## Dsg1a (Desmoglein-1-alpha), Mus musculus

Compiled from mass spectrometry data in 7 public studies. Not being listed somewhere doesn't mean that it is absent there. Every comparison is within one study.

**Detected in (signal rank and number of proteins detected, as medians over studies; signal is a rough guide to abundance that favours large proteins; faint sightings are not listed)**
- saliva | #110 of 2700 (1 study)
- skin | #300 of 2700 (3 studies, 250 to 1200)
- cornea | #280 of 1100 (1 study)
- forepaw | #710 of 3500 (1 study)
- back skin | #860 of 3600 (1 study)

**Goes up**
- back skin of adult mice | cligosiban vs vehicle gel, both with imiquimod | 1.7x (n=6)

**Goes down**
- back skin of adult mice | imiquimod with vehicle gel vs vehicle gel only | 1.6x (n=6)